Ribonuclease E (Rne) interaction partners pulled down from Mycobacterium smegmatis lysate

Ribonuclease E pull-downs from Mycobacterium smegmatis mc2155 lysate were compared with control pull-downs. RNase E is an essential endoribonuclease that starts bulk mRNA decay in many bacteria. It acts as a scaffold for a multi-protein RNA degradation complex, so its partners hint at how mRNA turnover is coordinated with other cellular processes.

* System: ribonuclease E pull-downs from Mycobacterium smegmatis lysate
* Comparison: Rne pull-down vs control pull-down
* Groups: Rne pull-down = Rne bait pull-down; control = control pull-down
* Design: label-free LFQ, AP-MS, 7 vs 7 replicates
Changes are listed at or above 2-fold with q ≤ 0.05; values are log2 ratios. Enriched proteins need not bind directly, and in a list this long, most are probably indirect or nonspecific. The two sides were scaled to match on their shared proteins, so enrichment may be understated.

Of 2224 proteins compared, 109 were enriched.

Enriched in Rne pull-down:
Ribonuclease E (rne) [A0R152]: +6.0, 7/7 agree, q=5e-14; DUF3027 domain-containing protein (MSMEG_5691) [A0R436]: +3.1, 7/7 agree, q=5e-10; ABC transporter, ATP-binding protein (MSMEG_2524) [A0QVC3]: +2.5, 5/5 agree, q=6e-05; Sugar kinase, ribokinase family protein (MSMEG_4661) [A0R185]: +2.4, 5/5 agree, q=4e-05; Transmembrane protein (MSMEG_5362) [A0R368]: +2.1, 7/7 agree, q=1e-06; Regulatory protein, TetR (MSMEG_3363) [A0QXN2]: +2.0, 7/7 agree, q=0.0003; Probable hydrogen peroxide-inducible genes activator (MSMEG_5654) [A0R3Z8]: +1.9, 7/7 agree, q=0.0001; nitrile hydratase (MSMEG_6266) [A0R5P7]: +1.8, 7/7 agree, q=0.0002; UvrABC system protein A (uvrA) [A0QYW4]: +1.8, 7/7 agree, q=3e-08; TROVE domain protein (MSMEG_1193) [A0QRP7]: +1.8, 7/7 agree, q=4e-09; Methylated-DNA--protein-cysteine methyltransferase (MSMEG_4316) [A0R0A4]: +1.8, 7/7 agree, q=0.03; Bifunctional uridylyltransferase/uridylyl-removing enzyme (glnD) [A0QV29]: +1.7, 7/7 agree, q=0.0005; Transmembrane protein (MSMEG_6288) [A0R5R8]: +1.7, 7/7 agree, q=2e-05; Transcriptional regulator, TetR family protein (MSMEG_5567) [A0R3R4]: +1.7, 7/7 agree, q=6e-05; Glycine betaine transporter OpuD (MSMEG_1883) [A0QTL1]: +1.7, 7/7 agree, q=3e-05; Glutamine synthetase, type III (glnT) [A0R5P1]: +1.6, 6/6 agree, q=0.02; Glucose-methanol-choline oxidoreductase (MSMEG_5967) [A0R4V5]: +1.6, 7/7 agree, q=0.0004; Sulfur reduction protein DsrE (MSMEG_0572) [A0QPZ5]: +1.6, 5/6 agree, q=0.01; Lsr2 protein (MSMEG_1060) [A0QRB8]: +1.6, 7/7 agree, q=4e-05; Polyketide cyclase / dehydrase and lipid transport (MSMEG_3418) [A0QXT4]: +1.6, 4/4 agree, q=1e-05; ABC transporter ATP-binding protein (MSMEG_2978) [A0QWK9]: +1.5, 6/7 agree, q=0.05.
Probable cytosol aminopeptidase (pepA) [A0R069]: +1.5, 7/7 agree, q=1e-06; Periplasmic binding protein (MSMEG_2982) [A0QWL3]: +1.5, 5/7 agree, q=0.04; MOSC domain protein (MSMEG_3411) [A0QXS8]: +1.5, 7/7 agree, q=0.0001; Putative short-chain type dehydrogenase/reductase MSMEG_6031/MSMEI_5872 (MSMEG_6031) [A0R518]: +1.5, 7/7 agree, q=5e-07; Acyltransferase (MSMEG_0319) [A0QP94]: +1.4, 5/5 agree, q=0.0007; TetR-family protein transcriptional regulator (MSMEG_1741) [A0QT75]: +1.4, 6/6 agree, q=0.0002; Transglutaminase-like domain-containing protein (MSMEG_4567) [A0R0Z9]: +1.4, 6/7 agree, q=0.008; Iron permease FTR1 (MSMEG_5418) [A0R3C1]: +1.4, 6/6 agree, q=0.006; Secreted protein (MSMEG_4210) [A0QZZ9]: +1.3, 7/7 agree, q=3e-07; Dyp-type peroxidase (MSMEG_5829) [A0R4G9]: +1.3, 6/7 agree, q=0.02; Uncharacterized tRNA/rRNA methyltransferase MSMEG_6073/MSMEI_5913 (MSMEG_6073) [A0R557]: +1.3, 7/7 agree, q=8e-05; DoxX family protein (MSMEG_5816) [A0R4F6]: +1.3, 7/7 agree, q=1e-05; Diacylglycerol O-acyltransferase (MSMEG_4297) [A0R086]: +1.3, 7/7 agree, q=2e-06; Circularly permuted ATPgrasp domain-containing protein (MSMEG_4570) [A0R101]: +1.2, 6/7 agree, q=0.01; Polysaccharide biosynthesis protein (MSMEG_5968) [A0R4V6]: +1.2, 7/7 agree, q=6e-05; GTP cyclohydrolase (MSMEG_3471) [A0QXY7]: +1.2, 5/7 agree, q=0.02; Cutinase (MSMEG_1526) [A0QSM1]: +1.2, 7/7 agree, q=1e-05; ABC-type polar-amino-acid transporter (MSMEG_6593) [A0R6L7]: +1.2, 7/7 agree, q=4e-05; Ethanolamine permease (eat) [A0QSP5]: +1.2, 7/7 agree, q=0.04; Transmembrane protein (MSMEG_0079) [A0QNK7]: +1.2, 7/7 agree, q=0.002; ATPase associated with various cellular activities, AAA-5 (MSMEG_6241) [A0R5M2]: +1.2, 7/7 agree, q=0.0004.
GTP cyclohydrolase 1 (folE) [A0R587]: +1.1, 6/7 agree, q=0.003; DNA-binding protein HupB (hup) [Q9ZHC5]: +1.1, 7/7 agree, q=0.0001; Fatty-acid O-methyltransferase (mtf2) [Q9RMN9]: +1.1, 7/7 agree, q=3e-05; Cytochrome P450 135B1 (MSMEG_6478) [A0R6A3]: +1.1, 7/7 agree, q=1e-05; Virulence factor mce family protein (MSMEG_0137) [A0QNR5]: +1.1, 7/7 agree, q=8e-05; Redox-sensitive transcriptional activator SoxR (soxR) [A0R3F1]: +1.1, 7/7 agree, q=0.0004; Secreted protein (MSMEG_1837) [A0QTG9]: +1.1, 7/7 agree, q=2e-05; Probable transcriptional regulator YdhC (MSMEG_6738) [A0R708]: +1.1, 7/7 agree, q=0.004; Glycosyl transferase (MSMEG_0385) [A0QPG0]: +1.1, 7/7 agree, q=0.001; Sugar ABC transporter ATP-binding protein (MSMEG_4656) [A0R181]: +1.0, 7/7 agree, q=0.0001; PhoH-like protein (MSMEG_4497) [A0R0T1]: +1.0, 7/7 agree, q=0.0002; Ribose ABC transporter, periplasmic binding protein (MSMEG_1374) [A0QS72]: +1.0, 7/7 agree, q=1e-05; Long-chain-fatty-acid--CoA ligase FadD13 (MSMEG_0131) [A0QNQ9]: +1.0, 7/7 agree, q=1e-05; Transcriptional regulator (MSMEG_3961) [A0QZB2]: +1.0, 6/7 agree, q=0.01.

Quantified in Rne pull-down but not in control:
Uncharacterized protein (MSMEG_5363) [A0R369]: 7/7 replicates; Mg/Co/Ni transporter MgtE (MSMEG_5065) [A0R2C7]: 6/7 replicates; Cytosine/purines/uracil/thiamine/allantoin permease family protein (MSMEG_1177) [A0QRN1]: 6/7 replicates; Nitrilotriacetate monooxygenase component A (MSMEG_6641) [A0R6R2]: 6/7 replicates; Putative pre-16S rRNA nuclease (MSMEG_3026) [A0QWQ5]: 7/7 replicates; Soluble pyridine nucleotide transhydrogenase (sthA) [A0QVZ1]: 7/7 replicates; Ethanolamine ammonia-lyase large subunit (eutB) [A0QSP6]: 6/7 replicates; Membrane protein implicated in regulation of membrane protease activity (MSMEG_3154) [A0QX31]: 6/7 replicates; DNA-binding protein (MSMEG_3976) [A0QZC6]: 7/7 replicates; Peptide deformylase (def) [A0QQP8]: 7/7 replicates; RNA polymerase sigma factor, sigma-70 family protein (MSMEG_4315) [A0R0A3]: 6/7 replicates; MSMEG_0570 family protein (MSMEG_0570) [A0QPZ3]: 6/7 replicates; Uncharacterized protein (MSMEG_1101) [A0QRF8]: 6/7 replicates; Transcriptional regulator, CdaR, putative (MSMEG_4006) [A0QZF4]: 7/7 replicates; dITP/XTP pyrophosphatase (rdgB) [A0R1W7]: 7/7 replicates; Carveol dehydrogenase (MSMEG_4849) [A0R1R7]: 7/7 replicates.
Uncharacterized protein (MSMEG_6793) [A0R763]: 6/7 replicates; Polyprenol-phosphate-mannose-dependent alpha-(1-2)-phosphatidylinositol mannoside mannosyltransferase (MSMEG_4247) [A0R036]: 7/7 replicates; L-lysine-epsilon aminotransferase (MSMEG_1764) [A0QT98]: 6/7 replicates; Regulatory protein (MSMEG_1068) [A0QRC6]: 7/7 replicates; Immunogenic protein (MSMEG_0982) [A0QR46]: 7/7 replicates; Uncharacterized protein (MSMEG_0254) [A0QP31]: 7/7 replicates; Transcriptional regulatory protein PadR (MSMEG_0469) [A0QPP3]: 6/7 replicates; Conserved domain protein (MSMEG_3141) [A0QX18]: 7/7 replicates; Bifunctional F420 biosynthesis protein FbiB (fbiB) [A0QTG1]: 7/7 replicates; Short chain dehydrogenase (MSMEG_6662) [A0R6T2]: 6/7 replicates; Oxidoreductase, short chain dehydrogenase/reductase family protein (MSMEG_5966) [A0R4V4]: 7/7 replicates; Long-chain-fatty-acid--CoA ligase FadD13 (MSMEG_0304) [A0QP81]: 7/7 replicates; TetR-family protein transcriptional regulator (MSMEG_5307) [A0R315]: 6/7 replicates; ABC-type transporter, permease components (MSMEG_4702) [A0R1C5]: 6/7 replicates; DUF4190 domain-containing protein (MSMEG_3229) [A0QXA5]: 7/7 replicates; PAP2 superfamily protein (MSMEG_1385) [A0QS82]: 6/7 replicates.
Secreted peptidase (MSMEG_0247) [A0QP24]: 6/7 replicates; Transcriptional regulator (MSMEG_2583) [A0QVI2]: 7/7 replicates; Biphenyl-2,3-diol 1,2-dioxygenase (MSMEG_6036) [A0R522]: 6/7 replicates; Transcriptional regulator, GntR family protein (MSMEG_3980) [A0QZC9]: 7/7 replicates; Peptidase (MSMEG_4255) [A0R044]: 6/7 replicates; Transcriptional regulator (MSMEG_4430) [A0R0L7]: 7/7 replicates; Extracellular solute-binding protein, family protein 3 (MSMEG_1612) [A0QSV2]: 6/7 replicates; Pentachlorophenol 4-monooxygenase (MSMEG_1699) [A0QT37]: 6/7 replicates; Carbohydrate kinase (MSMEG_0504) [A0QPS8]: 7/7 replicates; Phosphoenolpyruvate-protein phosphotransferase (ptsI) [A0QNL6]: 7/7 replicates; Dihydrokaempferol 4-reductase (MSMEG_6563) [A0R6I7]: 6/7 replicates; Drug transporter (MSMEG_3563) [A0QY78]: 6/7 replicates; Sugar transporter family protein (MSMEG_2380) [A0QUY4]: 7/7 replicates; DUF2510 domain-containing protein (MSMEG_1312) [A0QS14]: 7/7 replicates; Probable hydrogen peroxide-inducible genes activator (MSMEG_2544) [A0QVE3]: 6/7 replicates; Putative proline/betaine transporter (MSMEG_3992) [A0QZE0]: 6/7 replicates.
Cell envelope-related function transcriptional attenuator common domain (MSMEG_0107) [A0QNN5]: 7/7 replicates; Ribose transport ATP-binding protein RbsA (MSMEG_3091) [A0QWW8]: 7/7 replicates; Deazaflavin-dependent nitroreductase family protein (MSMEG_3909) [A0QZ62]: 6/7 replicates; Amino acid decarboxylase, Pyridoxal-dependent protein (MSMEG_3506) [A0QY22]: 7/7 replicates; asparaginase (MSMEG_3173) [A0QX50]: 7/7 replicates.

The bait is by far the most enriched protein. Co-purifying proteins include several TetR-family transcriptional regulators, the nucleoid-associated protein Lsr2, the DNA repair protein UvrA and the nitrogen-sensing uridylyltransferase GlnD. Enrichment reflects co-purification, which can be indirect through bound RNA or DNA, and does not show a direct contact.